## At4g38760, Nucleoporin (DUF3414), Arabidopsis thaliana [F4JUG3]

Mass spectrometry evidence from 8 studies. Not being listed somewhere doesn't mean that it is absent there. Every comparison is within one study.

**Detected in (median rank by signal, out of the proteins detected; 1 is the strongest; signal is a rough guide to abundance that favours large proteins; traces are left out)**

* embryo	rank 440 of 1900 (1 study)
* root	rank 2600 of 7100 (2 studies, 1200 to 4000)
* seed	rank 5400 of 7800 (1 study)
* whole plant	rank 6400 of 10000 (1 study)

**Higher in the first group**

* seeds of Arabidopsis thaliana accession Cvi-0 | imbibed (48 h) vs after-ripened seeds, monosomal fraction | 3.6× (n=3)

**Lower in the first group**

* seeds of Arabidopsis thaliana accession Cvi-0 vs seeds of Arabidopsis thaliana accession Col-0 | Cvi-0 vs Col-0, imbibed seeds, monosomal fraction | 2.5× (n=3)

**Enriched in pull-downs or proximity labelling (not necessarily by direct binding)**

* anti-GFP pull-downs from leaves of adult Arabidopsis thaliana plants inoculated with Pseudomonas syringae pv. tomato DC3000 hrcC- | YFP-RH3 pull-down vs untransformed control, Pst DC3000 hrcC- inoculated | quantified only in RH3 hrcC- (n=3)
* anti-GFP pull-downs from leaves of adult Arabidopsis thaliana plants inoculated with Pseudomonas syringae pv. tomato DC3000 (HopZ1a) | YFP-RH3 pull-down vs untransformed control, Pst DC3000 (HopZ1a) inoculated | quantified only in RH3 HopZ1a (n=3)
* streptavidin pull-downs of biotinylated proteins from 4-day-old Arabidopsis thaliana seedlings | PNET1-TurboID pull-down vs wild type | quantified only in PNET1-TurboID (n=2)